## SHexCer 20:1

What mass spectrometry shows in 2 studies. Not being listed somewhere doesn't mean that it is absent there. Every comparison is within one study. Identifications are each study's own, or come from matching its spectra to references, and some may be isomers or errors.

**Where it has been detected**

• epididymal adipose tissue (Mus musculus) [1 study]
• cerebral cortex (Mus musculus) [1 study]
• skeletal muscle (Mus musculus) [1 study]

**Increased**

• aged (112 weeks) vs young (8 weeks) — femoral muscle of male C57BL/6J mice — 1.7-fold (n=5)